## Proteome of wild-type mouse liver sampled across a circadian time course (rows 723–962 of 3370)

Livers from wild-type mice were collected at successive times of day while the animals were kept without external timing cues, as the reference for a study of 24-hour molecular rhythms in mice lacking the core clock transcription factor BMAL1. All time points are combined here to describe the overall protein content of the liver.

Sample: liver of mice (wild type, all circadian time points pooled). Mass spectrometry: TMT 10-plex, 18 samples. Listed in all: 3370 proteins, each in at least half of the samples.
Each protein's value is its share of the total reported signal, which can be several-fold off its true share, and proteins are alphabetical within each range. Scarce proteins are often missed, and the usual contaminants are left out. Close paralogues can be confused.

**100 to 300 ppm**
Symbol	Protein
A0A097PUG1	Anti-lox-1 15C4 heavy chain
A1cf	APOBEC1 complementation factor
Abcb4	Phosphatidylcholine translocator ABCB4
Abce1	ATP-binding cassette sub-family E member 1
Abcg2	Broad substrate specificity ATP-binding cassette transporter ABCG2
Acaa1a	3-ketoacyl-CoA thiolase A, peroxisomal
Acot2	Acyl-coenzyme A thioesterase 2, mitochondrial
Acp6	Lysophosphatidic acid phosphatase type 6
Acsm3	Acyl-coenzyme A synthetase ACSM3, mitochondrial
Actn1	Alpha-actinin-1
Adh5	Alcohol dehydrogenase class-3
Adhfe1	Hydroxyacid-oxoacid transhydrogenase, mitochondrial
Ak4	Adenylate kinase 4, mitochondrial
Akr1a1	Aldo-keto reductase family 1 member A1
Amt	Aminomethyltransferase, mitochondrial
Anxa7	Annexin A7
Ap2m1	AP-2 complex subunit mu
Apmap	Adipocyte plasma membrane-associated protein
Apoh	Beta-2-glycoprotein 1
Apool	MICOS complex subunit Mic27
Arf1/Arf3	ADP-ribosylation factor 1
Asah1	Acid ceramidase
Asgr2	Asialoglycoprotein receptor 2
Atl3	Atlastin-3
Atp1b3	Sodium/potassium-transporting ATPase subunit beta-3
Atp5mf	ATP synthase F(0) complex subunit f, mitochondrial
Atp5mg	ATP synthase F(0) complex subunit g, mitochondrial
Atp5mk	ATP synthase F(0) complex subunit k, mitochondrial
Atp6v1a	V-type proton ATPase catalytic subunit A
B2m	Beta-2-microglobulin
Bche	Cholinesterase
Blvrb	Flavin reductase (NADPH)
Btf3	Transcription factor BTF3
Ca5a	Carbonic anhydrase 5A, mitochondrial
Caprin1	Caprin-1
Capzb	F-actin-capping protein subunit beta
Cbr1	Carbonyl reductase [NADPH] 1
Ccdc51	Mitochondrial potassium channel
Cda	Cytidine deaminase
Cenpv	Centromere protein V
Ces3b	Carboxylesterase 3B
Chmp4b	Charged multivesicular body protein 4b
Chmp5	Charged multivesicular body protein 5
Cisd2	CDGSH iron-sulfur domain-containing protein 2
Clpp	ATP-dependent Clp protease proteolytic subunit, mitochondrial
Cnpy3	Protein canopy homolog 3
Coa7	Cytochrome c oxidase assembly factor 7
Coasy	Bifunctional coenzyme A synthase
Copb2	Coatomer subunit beta'
Coq6	Ubiquinone biosynthesis monooxygenase COQ6, mitochondrial
Cox6a1	Cytochrome c oxidase subunit 6A1, mitochondrial
Cox7a2	Cytochrome c oxidase subunit 7A2, mitochondrial
Cpne3	Copine-3
Creld2	Protein disulfide isomerase Creld2
Cyp4f14	Leukotriene-B4 omega-hydroxylase 3
Cyp51a1	Lanosterol 14-alpha demethylase
Cyp8b1	7-alpha-hydroxycholest-4-en-3-one 12-alpha-hydroxylase
Dcn	Decorin
Ddb1	DNA damage-binding protein 1
Ddx1	ATP-dependent RNA helicase DDX1
Dhcr24	Delta(24)-sterol reductase
Dnaja1	DnaJ homolog subfamily A member 1
Dpp7	Dipeptidyl peptidase 2
Ece1	Endothelin-converting enzyme 1
Echdc1	Ethylmalonyl-CoA decarboxylase
Eea1	Early endosome antigen 1
Eif2s2	Eukaryotic translation initiation factor 2 subunit 2
Eif3c	Eukaryotic translation initiation factor 3 subunit C
Erlin2	Erlin-2
Faah	Fatty-acid amide hydrolase 1
Ftl1	Ferritin light chain 1
Fxn	Frataxin, mitochondrial
Gck	Hexokinase-4
Gcn1	Stalled ribosome sensor GCN1
Gfer	FAD-linked sulfhydryl oxidase ALR
Gfm1	Elongation factor G, mitochondrial
Ggcx	Vitamin K-dependent gamma-carboxylase
Glo1	Lactoylglutathione lyase
Glyctk	Glycerate kinase
Gnai2	Guanine nucleotide-binding protein G(i) subunit alpha-2
Gnb2	Guanine nucleotide-binding protein G(I)/G(S)/G(T) subunit beta-2
Grhpr	Glyoxylate reductase/hydroxypyruvate reductase
Grn	Granulins
Gsr	Glutathione reductase, mitochondrial
H1f3	H15 domain-containing protein
H2ac15	Histone H2A type 1-K
H2az2/H2az1	Histone H2A.V
Haao	3-hydroxyanthranilate 3,4-dioxygenase
Hacd3	Very-long-chain (3R)-3-hydroxyacyl-CoA dehydratase 3
Hnrnpa0	Heterogeneous nuclear ribonucleoprotein A0
Hnrnpc	Heterogeneous nuclear ribonucleoproteins C1/C2
Hnrnpf	Heterogeneous nuclear ribonucleoprotein F
Hrg	Histidine-rich glycoprotein
Hsd17b11	Estradiol 17-beta-dehydrogenase 11
Hsd17b8	(3R)-3-hydroxyacyl-CoA dehydrogenase
Hsd3b3/Hsd3b6	3 beta-hydroxysteroid dehydrogenase/Delta 5-->4-isomerase type 3
Hspa1a/Hspa1b	Heat shock 70 kDa protein 1A
Hspa4	Heat shock 70 kDa protein 4
Htatip2	Protein HTATIP2
Idh3b	Isocitrate dehydrogenase [NAD] subunit, mitochondrial
Igha	Ig alpha chain C region
Inmt	Indolethylamine N-methyltransferase
Irgm1	Immunity-related GTPase family M protein 1
Iscu	Iron-sulfur cluster assembly enzyme ISCU
Itga5	Integrin alpha-5
Itih4	Inter alpha-trypsin inhibitor, heavy chain 4
Iyd	Iodotyrosine deiodinase 1
Kif13b	Kinesin family member 13B
L2hgdh	L-2-hydroxyglutarate dehydrogenase, mitochondrial
Lcp1	Plastin-2
Lipa	Lysosomal acid lipase/cholesteryl ester hydrolase
Lonp2	Lon protease homolog 2, peroxisomal
Lypla1	Acyl-protein thioesterase 1
M6pr	Cation-dependent mannose-6-phosphate receptor
Macroh2a1	Core histone macro-H2A.1
Man2b1	Lysosomal alpha-mannosidase
Matr3	Matrin-3
Mavs	Mitochondrial antiviral-signaling protein
Mcee	Methylmalonyl-CoA epimerase, mitochondrial
Mecr	Enoyl-[acyl-carrier-protein] reductase, mitochondrial
Mia2	Melanoma inhibitory activity protein 2
Micos13	MICOS complex subunit MIC13
Mix23	Protein MIX23
Mlycd	Malonyl-CoA decarboxylase, mitochondrial
Mocs1	Molybdenum cofactor biosynthesis protein 1
Mpc2	Mitochondrial pyruvate carrier 2
Mrpl12	Large ribosomal subunit protein bL12m
Mrps23	Small ribosomal subunit protein mS23
Mrps26	Small ribosomal subunit protein mS26
Mrps31	Small ribosomal subunit protein mS31
Mrps5	Small ribosomal subunit protein uS5m
Mup14	Major urinary protein 12
Myo6	Unconventional myosin-VI
Ncln	BOS complex subunit NCLN
Ndufb4	NADH dehydrogenase [ubiquinone] 1 beta subcomplex subunit 4
Ndufb6	NADH dehydrogenase [ubiquinone] 1 beta subcomplex subunit 6
Ndufb7	NADH dehydrogenase [ubiquinone] 1 beta subcomplex subunit 7
Ndufb8	NADH dehydrogenase [ubiquinone] 1 beta subcomplex subunit 8, mitochondrial
Ndufb9	NADH dehydrogenase [ubiquinone] 1 beta subcomplex subunit 9
Ndufs4	NADH dehydrogenase [ubiquinone] iron-sulfur protein 4, mitochondrial
Nit1	Deaminated glutathione amidase
Nop56	Nucleolar protein 56
Nsdhl	Sterol-4-alpha-carboxylate 3-dehydrogenase, decarboxylating
Os9	Protein OS-9
Pa2g4	Proliferation-associated protein 2G4
Pam16	Mitochondrial import inner membrane translocase subunit TIM16
Pbld1	Phenazine biosynthesis-like domain-containing protein 1
Pcbd2	Pterin-4-alpha-carbinolamine dehydratase 2
Pcbp1	Poly(rC)-binding protein 1
Pdhx	Pyruvate dehydrogenase protein X component, mitochondrial
Pgam1	Phosphoglycerate mutase 1
Pigr	Polymeric immunoglobulin receptor
Pitrm1	Presequence protease, mitochondrial
Plbd2	Putative phospholipase B-like 2
Plin2	Perilipin-2
Pmpca	Mitochondrial-processing peptidase subunit alpha
Pmpcb	Mitochondrial-processing peptidase subunit beta
Pnpt1	Polyribonucleotide nucleotidyltransferase 1, mitochondrial
Poldip2	Polymerase delta-interacting protein 2
Pon2	Serum paraoxonase/arylesterase 2
Ppt1	Palmitoyl-protein thioesterase 1
Prdx2	Peroxiredoxin-2
Prelp	Prolargin
Prxl2a	Peroxiredoxin-like 2A
Psmc1	26S proteasome regulatory subunit 4
Psmc2	26S proteasome regulatory subunit 7
Psmc4	26S proteasome regulatory subunit 6B
Psmc5	26S proteasome regulatory subunit 8
Psmc6	26S proteasome regulatory subunit 10B
Psmd13	26S proteasome non-ATPase regulatory subunit 13
Psmd6	26S proteasome non-ATPase regulatory subunit 6
Psmd7	26S proteasome non-ATPase regulatory subunit 7
Qdpr	Dihydropteridine reductase
Rab6a/Rab6b	Ras-related protein Rab-6A
Rab7a	Ras-related protein Rab-7a
Ranbp2	E3 SUMO-protein ligase RanBP2
Rap1b	Ras-related protein Rap-1b
Reep6	Receptor expression-enhancing protein 6
Rmdn2	Regulator of microtubule dynamics protein 2
Rnh1	Ribonuclease inhibitor
Rpl10a	Large ribosomal subunit protein uL1
Rpl18	Large ribosomal subunit protein eL18
Rpl27a	Large ribosomal subunit protein uL15
Rpl30	Large ribosomal subunit protein eL30
Rpl36a	Large ribosomal subunit protein eL42
Rpl38	Large ribosomal subunit protein eL38
Rps14	Small ribosomal subunit protein uS11
Rps21	Small ribosomal subunit protein eS21
Rps25	Small ribosomal subunit protein eS25
Rps26	Small ribosomal subunit protein eS26
Rps27a	Ubiquitin-ribosomal protein eS31 fusion protein
Rps27l	Small ribosomal subunit protein eS27-like
Scarb2	Lysosome membrane protein 2
Sec16a	Protein transport protein Sec16A
Sec62	Translocation protein SEC62
Selenof	Selenoprotein F
Serpinh1	Serpin H1
Sgpl1	Sphingosine-1-phosphate lyase 1
Slc16a1	Monocarboxylate transporter 1
Slc25a11	Mitochondrial 2-oxoglutarate/malate carrier protein
Slc25a12	Electrogenic aspartate/glutamate antiporter SLC25A12, mitochondrial
Slc25a22	Mitochondrial glutamate carrier 1
Slc25a23	Mitochondrial adenyl nucleotide antiporter SLC25A23
Slc4a1	Band 3 anion transport protein
Sntb1	Beta-1-syntrophin
Soat2	Sterol O-acyltransferase 2
Spcs1	Signal peptidase complex subunit 1
Spryd4	SPRY domain-containing protein 4
Srp68	Signal recognition particle subunit SRP68
Srp72	Signal recognition particle subunit SRP72
Srsf1	Serine/arginine-rich splicing factor 1
Srsf6	Serine/arginine-rich splicing factor 6
Sts	Steryl-sulfatase
Sult1a1	Sulfotransferase 1A1
Sult2a8	Sulfotransferase 2A8
Syncrip	Heterogeneous nuclear ribonucleoprotein Q
Tars1	Threonine--tRNA ligase 1, cytoplasmic
Thrap3	Thyroid hormone receptor-associated protein 3
Timm10	Mitochondrial import inner membrane translocase subunit Tim10
Timm8a1	Mitochondrial import inner membrane translocase subunit Tim8 A
Timm8b	Mitochondrial import inner membrane translocase subunit Tim8 B
Tjp1	Tight junction protein 1
Tjp2	Tight junction protein 2
Tln2	Talin-2
Tmed2	Transmembrane emp24 domain-containing protein 2
Tmed4	Transmembrane emp24 domain-containing protein 4
Tmed5	Transmembrane emp24 domain-containing protein 5
Tmed9	Transmembrane emp24 domain-containing protein 9
Tmem214	Transmembrane protein 214
Tmsb4x	Thymosin beta-4
Tpr	Nucleoprotein TPR
Tpt1	Translationally-controlled tumor protein
Txn	Thioredoxin
Txn2	Thioredoxin, mitochondrial
Ugdh	UDP-glucose 6-dehydrogenase
Ugt2b35	UDP-glucuronosyltransferase
Urah	5-hydroxyisourate hydrolase
Uroc1	Urocanate hydratase
Vapb	Vesicle-associated membrane protein-associated protein B
Vars1	Valine--tRNA ligase